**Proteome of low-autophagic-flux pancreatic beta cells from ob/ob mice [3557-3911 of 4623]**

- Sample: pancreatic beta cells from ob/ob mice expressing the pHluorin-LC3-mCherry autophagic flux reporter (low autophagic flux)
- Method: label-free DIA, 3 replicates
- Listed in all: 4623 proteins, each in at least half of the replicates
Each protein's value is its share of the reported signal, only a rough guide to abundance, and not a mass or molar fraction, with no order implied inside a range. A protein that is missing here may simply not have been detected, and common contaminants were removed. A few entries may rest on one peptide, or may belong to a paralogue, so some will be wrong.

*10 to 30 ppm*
Abca3 (Phospholipid-transporting ATPase ABCA3); Abcb6 (ATP-binding cassette sub-family B member 6); Abcc1 (Multidrug resistance-associated protein 1); Acox1 (Peroxisomal acyl-coenzyme A oxidase 1); Acss2 (Acetyl-coenzyme A synthetase, cytoplasmic); Add3 (Gamma-adducin); Adnp (Activity-dependent neuroprotector homeobox protein); Adra2a (Alpha-2A adrenergic receptor); Ago3/Ago2 (Protein argonaute-3); Ahctf1 (Protein ELYS); Aida (Axin interactor, dorsalization-associated protein); Aldoc (Fructose-bisphosphate aldolase C); Anapc5 (Anaphase-promoting complex subunit 5); Angptl3 (Angiopoietin-related protein 3); Ank2 (Ankyrin-2); Ankrd13a (Ankyrin repeat domain-containing protein 13A); Arhgap6 (Rho GTPase-activating protein 6); Arhgef17 (Rho guanine nucleotide exchange factor 17); Arid1b (AT-rich interactive domain-containing protein 1B); ARL6IP1 (ADP-ribosylation factor-like protein 6-interacting protein 1); ARPP19 (cAMP-regulated phosphoprotein 19); Atl2 (Atlastin-2); Atp1b3 (Sodium/potassium-transporting ATPase subunit beta-3); Babam1 (BRISC and BRCA1-A complex member 1); Bbs1 (BBSome complex member BBS1); Bbs7 (BBSome complex member BBS7); Bcar1 (Breast cancer anti-estrogen resistance protein 1); Bcl2l13 (Bcl-2-like protein 13); Bloc1s3 (Biogenesis of lysosome-related organelles complex 1 subunit 3).
Blvrb (Flavin reductase (NADPH)); Bop1 (Ribosome biogenesis protein BOP1); Cacna2d1 (Voltage-dependent calcium channel subunit alpha-2/delta-1); Cadm1 (Cell adhesion molecule 1); CAMK2G (Calcium/calmodulin-dependent protein kinase type II subunit gamma); Camkmt (Calmodulin-lysine N-methyltransferase); Camsap3 (Calmodulin-regulated spectrin-associated protein 3); Cars2 (Probable cysteine--tRNA ligase, mitochondrial); CASK (Peripheral plasma membrane protein CASK); Casp8 (Caspase-8); Cbl (E3 ubiquitin-protein ligase CBL); Ccpg1 (Cell cycle progression protein 1); Cd81 (CD81 antigen); Cdcp1 (CUB domain-containing protein 1); CDH11 (Cadherin-11); Cdv3 (Protein CDV3); Cebpzos (Protein CEBPZOS); Cggbp1 (CGG triplet repeat-binding protein 1); Clasp2 (CLIP-associating protein 2); Cnst (Consortin); Col5a1 (Collagen alpha-1(V) chain); Colec10 (Collectin-10); Commd1 (COMM domain-containing protein 1); Cox15 (Heme A synthase COX15); Crot (Peroxisomal carnitine O-octanoyltransferase); Crtc1 (CREB-regulated transcription coactivator 1); Ctif (CBP80/20-dependent translation initiation factor); Cwc15 (Spliceosome-associated protein CWC15 homolog); Cwf19l1 (CWF19-like protein 1).
Cxadr (Coxsackievirus and adenovirus receptor homolog); Dap3 (Small ribosomal subunit protein mS29); Decr2 (Peroxisomal 2,4-dienoyl-CoA reductase [(3E)-enoyl-CoA-producing]); Dgat1 (Diacylglycerol O-acyltransferase 1); Dicer1 (Endoribonuclease Dicer); DIPK1B (Divergent protein kinase domain 1B); Dmap1 (DNA methyltransferase 1-associated protein 1); Dnaaf10 (Dynein axonemal assembly factor 10); Dnaaf5 (Dynein axonemal assembly factor 5); DNAJB1 (DnaJ homolog subfamily B member 1); Dnajb6 (DnaJ homolog subfamily B member 6); Dnajc25 (DnaJ homolog subfamily C member 25); Ecd (Protein ecdysoneless homolog); Edc3 (Enhancer of mRNA-decapping protein 3); EDF1 (Endothelial differentiation-related factor 1); EI24 (Etoposide-induced protein 2.4 homolog); Eif4e2 (Eukaryotic translation initiation factor 4E type 2); Eif4e3 (Eukaryotic translation initiation factor 4E type 3); Enpp4 (Bis(5'-adenosyl)-triphosphatase enpp4); Epdr1 (Mammalian ependymin-related protein 1); Epn1 (Epsin-1); Exoc1 (Exocyst complex component 1); Exosc3 (Exosome complex component RRP40); Fap (Prolyl endopeptidase FAP); Farp2 (FERM, ARHGEF and pleckstrin domain-containing protein 2); FBXL20 (F-box/LRR-repeat protein 20); Fbxo3 (F-box only protein 3); FBXO38 (F-box only protein 38); Fdx2 (Ferredoxin-2, mitochondrial).
Fnbp4 (Formin-binding protein 4); Foxk1 (Forkhead box protein K1); Frg1 (Protein FRG1); Fut8 (Alpha-(1,6)-fucosyltransferase); Gatad2a (Transcriptional repressor p66 alpha); Gatad2b (Transcriptional repressor p66-beta); Gfm2 (Ribosome-releasing factor 2, mitochondrial); Ggact (Gamma-glutamylaminecyclotransferase); Ggct (Gamma-glutamylcyclotransferase); Gigyf2 (GRB10-interacting GYF protein 2); Glmn (Glomulin); Gm2a (Ganglioside GM2 activator); Gnl3 (Guanine nucleotide-binding protein-like 3); Gpam (Glycerol-3-phosphate acyltransferase 1, mitochondrial); Gpatch11 (G patch domain-containing protein 11); Gramd1b (Protein Aster-B); GRB2 (Growth factor receptor-bound protein 2); Gstt1 (Glutathione S-transferase theta-1); GTF2F2 (General transcription factor IIF subunit 2); Gtf3c1 (General transcription factor 3C polypeptide 1); HAPLN1 (Hyaluronan and proteoglycan link protein 1); Hectd3 (E3 ubiquitin-protein ligase HECTD3); HIKESHI (Protein Hikeshi); Hmbs (Porphobilinogen deaminase); HMGB3 (High mobility group protein B3); Hook2 (Protein Hook homolog 2); Hspa12a (Heat shock 70 kDa protein 12A); Hycc2 (Hyccin 2); Hykk (Hydroxylysine kinase).
Ift56 (Intraflagellar transport protein 56); IGFBP5 (Insulin-like growth factor-binding protein 5); Ikbkb (Inhibitor of nuclear factor kappa-B kinase subunit beta); Ints4 (Integrator complex subunit 4); Irf2bp2 (Interferon regulatory factor 2-binding protein 2); Itga6 (Integrin alpha-6); Kat7 (Histone acetyltransferase KAT7); Kcnj11 (ATP-sensitive inward rectifier potassium channel 11); Kifap3 (Kinesin-associated protein 3); Lad1 (Ladinin-1); Lars2 (Probable leucine--tRNA ligase, mitochondrial); Ldah (Lipid droplet-associated hydrolase); Ldhd (Probable D-lactate dehydrogenase, mitochondrial); Lemd3 (Inner nuclear membrane protein Man1); Leo1 (RNA polymerase-associated protein LEO1); LGI1 (Leucine-rich glioma-inactivated protein 1); Lias (Lipoyl synthase, mitochondrial); Lmcd1 (LIM and cysteine-rich domains protein 1); Lpgat1 (Acyl-CoA:lysophosphatidylglycerol acyltransferase 1); Lrp11 (Low-density lipoprotein receptor-related protein 11); Lsm2 (U6 snRNA-associated Sm-like protein LSm2); Lsm5 (U6 snRNA-associated Sm-like protein LSm5); Ltbp4 (Latent-transforming growth factor beta-binding protein 4); Map3k15 (Mitogen-activated protein kinase kinase kinase 15); Mavs (Mitochondrial antiviral-signaling protein); Mbnl2 (Muscleblind-like protein 2); Mcf2l (Guanine nucleotide exchange factor DBS); Mcm5 (DNA replication licensing factor MCM5); Mcu (Calcium uniporter protein, mitochondrial).
Mettl16 (RNA N(6)-adenosine-methyltransferase METTL16); Mfn1 (Mitofusin-1); Mical3 ([F-actin]-monooxygenase MICAL3); MLF2 (Myeloid leukemia factor 2); Mmgt1 (ER membrane protein complex subunit 5); Mon1a (Vacuolar fusion protein MON1 homolog A); Mprip (Myosin phosphatase Rho-interacting protein); Mpst (3-mercaptopyruvate sulfurtransferase); Mrpl22 (Large ribosomal subunit protein uL22m); Mrpl4 (Large ribosomal subunit protein uL4m); Mrpl50 (Large ribosomal subunit protein mL50); Mrpl53 (Large ribosomal subunit protein mL53); Mrps2 (Small ribosomal subunit protein uS2m); Mrps9 (Small ribosomal subunit protein uS9m); Mrrf (Ribosome-recycling factor, mitochondrial); Mrto4 (mRNA turnover protein 4 homolog); Msh2 (DNA mismatch repair protein Msh2); Msrb2 (Methionine-R-sulfoxide reductase B2, mitochondrial); Mthfd2 (Bifunctional methylenetetrahydrofolate dehydrogenase/cyclohydrolase, mitochondrial); Mtif2 (Translation initiation factor IF-2, mitochondrial); Myo1d (Unconventional myosin-Id); Naa16 (N-alpha-acetyltransferase 16, NatA auxiliary subunit); Nacc1 (Nucleus accumbens-associated protein 1); NADK2 (NAD kinase 2, mitochondrial); Nat2 (Arylamine N-acetyltransferase 2); Ncor2 (Nuclear receptor corepressor 2); Ndufaf4 (NADH dehydrogenase [ubiquinone] 1 alpha subcomplex assembly factor 4); Nek9 (Serine/threonine-protein kinase Nek9); Nfx1 (Transcriptional repressor NF-X1).
Nle1 (Notchless protein homolog 1); Noc4l (Nucleolar complex protein 4 homolog); Nrbf2 (Nuclear receptor-binding factor 2); Nt5m (5'(3')-deoxyribonucleotidase, mitochondrial); Ntpcr (Cancer-related nucleoside-triphosphatase homolog); Nudt8 (Mitochondrial coenzyme A diphosphatase NUDT8); Nup85 (Nuclear pore complex protein Nup85); Nvl (Nuclear valosin-containing protein-like); Oit3 (Oncoprotein-induced transcript 3 protein); Osbpl5 (Oxysterol-binding protein-related protein 5); Osgep (tRNA N6-adenosine threonylcarbamoyltransferase); P3h4 (Endoplasmic reticulum protein SC65); Pank4 (4'-phosphopantetheine phosphatase); Pcm1 (Pericentriolar material 1 protein); Pdpk1 (3-phosphoinositide-dependent protein kinase 1); Pds5a (Sister chromatid cohesion protein PDS5 homolog A); Pds5b/Pds5a (Sister chromatid cohesion protein PDS5 homolog B); Peg3 (Paternally-expressed gene 3 protein); Pex14 (Peroxisomal membrane protein PEX14); Phactr4 (Phosphatase and actin regulator 4); PIP4K2B (Phosphatidylinositol 5-phosphate 4-kinase type-2 beta); Pip4k2c (Phosphatidylinositol 5-phosphate 4-kinase type-2 gamma); Pkn1 (Serine/threonine-protein kinase N1); Plcb1 (1-phosphatidylinositol 4,5-bisphosphate phosphodiesterase beta-1); Plcl2 (Inactive phospholipase C-like protein 2); Pml (Protein PML); Pnkp (Bifunctional polynucleotide phosphatase/kinase); Pogz (Pogo transposable element with ZNF domain); PPFIA2/PPFIA1 (Liprin-alpha-2).
Ppil3 (Peptidyl-prolyl cis-trans isomerase-like 3); Ppm1h (Protein phosphatase 1H); Ppp1r8 (Nuclear inhibitor of protein phosphatase 1); PPP2R1B (Serine/threonine-protein phosphatase 2A 65 kDa regulatory subunit A beta isoform); Ppp6r2 (Serine/threonine-protein phosphatase 6 regulatory subunit 2); Prkab1 (5'-AMP-activated protein kinase subunit beta-1); Prkce (Protein kinase C epsilon type); Prss23 (Serine protease 23); PSEN1/PSEN2 (Presenilin-1); Psme4 (Proteasome activator complex subunit 4); Psph (Phosphoserine phosphatase); Pten (Phosphatidylinositol 3,4,5-trisphosphate 3-phosphatase and dual-specificity protein phosphatase PTEN); PTK2B (Protein-tyrosine kinase 2-beta); Pus1 (Pseudouridylate synthase 1 homolog); QRICH1 (Transcriptional regulator QRICH1); Qrsl1 (Glutamyl-tRNA(Gln) amidotransferase subunit A, mitochondrial); RAB11A (Ras-related protein Rab-11A); Rab12 (Ras-related protein Rab-12); Rab3c (Ras-related protein Rab-3C); Ralbp1 (RalA-binding protein 1); RALGAPB (Ral GTPase-activating protein subunit beta); Rbck1 (RanBP-type and C3HC4-type zinc finger-containing protein 1); Rbm12 (RNA-binding protein 12); Rbm15b (Putative RNA-binding protein 15B); Rbm4/Rbm4b (RNA-binding protein 4); Relch (RAB11-binding protein RELCH); RFC2 (Replication factor C subunit 2); Rfc4 (Replication factor C subunit 4); Rigi (Antiviral innate immune response receptor RIG-I).
Ripk1 (Receptor-interacting serine/threonine-protein kinase 1); Rnasek (Ribonuclease kappa); Rnaset2a/Rnaset2b (Ribonuclease T2-A); RNF2 (E3 ubiquitin-protein ligase RING2); Rpap3 (RNA polymerase II-associated protein 3); Rpp30 (Ribonuclease P protein subunit p30); Safb2 (Scaffold attachment factor B2); Saraf (Store-operated calcium entry-associated regulatory factor); Sat2 (Thialysine N-epsilon-acetyltransferase); SBF1 (Myotubularin-related protein 5); Scaf8 (SR-related and CTD-associated factor 8); Selenon (Selenoprotein N); Septin8 (Septin-8); Serpinh1 (Serpin H1); Sh3gl2 (Endophilin-A1); Shoc2 (Leucine-rich repeat protein SHOC-2); Siae (Sialate O-acetylesterase); Sin3a (Paired amphipathic helix protein Sin3a); Slc25a29 (Mitochondrial basic amino acids transporter); Slc25a32 (Solute carrier family 25 member 32); Slc25a35 (Solute carrier family 25 member 35); Slc30a5 (Proton-coupled zinc antiporter SLC30A5); Slc35c2 (Solute carrier family 35 member C2); Slc36a1 (Proton-coupled amino acid transporter 1); Slc4a7 (Sodium bicarbonate cotransporter 3); Smarca2 (SWI/SNF-related matrix-associated actin-dependent regulator of chromatin subfamily A member 2); Smyd5 (Protein-lysine N-trimethyltransferase SMYD5); Soat1 (Sterol O-acyltransferase 1); Srpk1 (SRSF protein kinase 1).
St8sia1 (Alpha-N-acetylneuraminide alpha-2,8-sialyltransferase); Stk11 (Serine/threonine-protein kinase STK11); Stub1 (E3 ubiquitin-protein ligase CHIP); Stx17 (Syntaxin-17); STXBP6 (Syntaxin-binding protein 6); Sumf1 (Formylglycine-generating enzyme); Syn2 (Synapsin-2); Tap2 (Antigen peptide transporter 2); Tapbp (Tapasin); Tceal3 (Transcription elongation factor A protein-like 3); Tdrkh (Tudor and KH domain-containing protein); Tgfbi (Transforming growth factor-beta-induced protein ig-h3); Them4 (Acyl-coenzyme A thioesterase THEM4); Timm29 (Mitochondrial import inner membrane translocase subunit Tim29); Timm9 (Mitochondrial import inner membrane translocase subunit Tim9); Tmem230 (Transmembrane protein 230); Tmem231 (Transmembrane protein 231); Tmod3 (Tropomodulin-3); Tmsb4x (Thymosin beta-4); Tmub1 (Transmembrane and ubiquitin-like domain-containing protein 1); Tnks1bp1 (182 kDa tankyrase-1-binding protein); Tnpo2 (Transportin-2); Tpst2 (Protein-tyrosine sulfotransferase 2); Trappc2l (Trafficking protein particle complex subunit 2-like protein); Trim26 (Tripartite motif-containing protein 26); Trmt10c (tRNA methyltransferase 10 homolog C); Trub1 (Pseudouridylate synthase TRUB1); Txndc9 (Thioredoxin domain-containing protein 9); Ucn3 (Urocortin-3).
Uros (Uroporphyrinogen-III synthase); Usp24 (Ubiquitin carboxyl-terminal hydrolase 24); Usp36 (Ubiquitin carboxyl-terminal hydrolase 36); Uvrag (UV radiation resistance-associated protein); Vma12 (Vacuolar ATPase assembly protein VMA12); Vps39 (Vam6/Vps39-like protein); Vti1a (Vesicle transport through interaction with t-SNAREs homolog 1A); Wasl (Actin nucleation-promoting factor WASL); Wdr41 (WD repeat-containing protein 41); Wdr43 (WD repeat-containing protein 43); Xab2 (Pre-mRNA-splicing factor SYF1); Xrcc1 (DNA repair protein XRCC1); Yipf3 (Protein YIPF3); Ythdc1 (YTH domain-containing protein 1); Ythdf2 (YTH domain-containing family protein 2); Zc3h4 (Zinc finger CCCH domain-containing protein 4); Zfyve16 (Zinc finger FYVE domain-containing protein 16); Znf830 (Zinc finger protein 830); Zswim8 (Zinc finger SWIM domain-containing protein 8); Zzef1 (Zinc finger ZZ-type and EF-hand domain-containing protein 1).

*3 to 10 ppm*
Aldh3b3/Aldh3b1 (Aldehyde dehydrogenase family 3 member B3); Arhgef18 (Rho guanine nucleotide exchange factor 18); Dph7 (Diphthine methyltransferase); Drap1 (Dr1-associated corepressor); Dync2i2 (Cytoplasmic dynein 2 intermediate chain 2); Dynlt3 (Dynein light chain Tctex-type 3); Ehbp1 (EH domain-binding protein 1); Elovl5 (Very long chain fatty acid elongase 5); GNG2 (Guanine nucleotide-binding protein G(I)/G(S)/G(O) subunit gamma-2); Gramd1a (Protein Aster-A); Hdgfl2 (Hepatoma-derived growth factor-related protein 2); Hmga1 (High mobility group protein HMG-I/HMG-Y); Itm2c (Integral membrane protein 2C); Ldb1 (LIM domain-binding protein 1); Luzp1 (Leucine zipper protein 1); Mcm6 (DNA replication licensing factor MCM6); Mks1 (Tectonic-like complex member MKS1); Nudt19 (Acyl-coenzyme A diphosphatase NUDT19); P2rx4 (P2X purinoceptor 4); Pdk2 ([Pyruvate dehydrogenase (acetyl-transferring)] kinase isozyme 2, mitochondrial); PHF2/PHF8 (Lysine-specific demethylase PHF2); Phyhipl (Phytanoyl-CoA hydroxylase-interacting protein-like); Polr3f (DNA-directed RNA polymerase III subunit RPC6); Pts (6-pyruvoyl tetrahydrobiopterin synthase); Retreg2 (Reticulophagy regulator 2).
Sorbs1 (Sorbin and SH3 domain-containing protein 1); Sos1 (Son of sevenless homolog 1); Stard5 (StAR-related lipid transfer protein 5); Stau1 (Double-stranded RNA-binding protein Staufen homolog 1); Stk32a (Serine/threonine-protein kinase 32A); Tagln (Transgelin); Tbc1d4 (TBC1 domain family member 4); Tbk1 (Serine/threonine-protein kinase TBK1); Tfcp2 (Alpha-globin transcription factor CP2); Tmco3 (Transmembrane and coiled-coil domain-containing protein 3); Tmem192 (Transmembrane protein 192); Top3b (DNA topoisomerase 3-beta-1); Tox4 (TOX high mobility group box family member 4); TPRG1L (Tumor protein p63-regulated gene 1-like protein); Trappc10 (Trafficking protein particle complex subunit 10); Ubap1 (Ubiquitin-associated protein 1); Ubr2 (E3 ubiquitin-protein ligase UBR2); Ubxn6 (UBX domain-containing protein 6); Uevld (Ubiquitin-conjugating enzyme E2 variant 3); Washc1 (WASH complex subunit 1).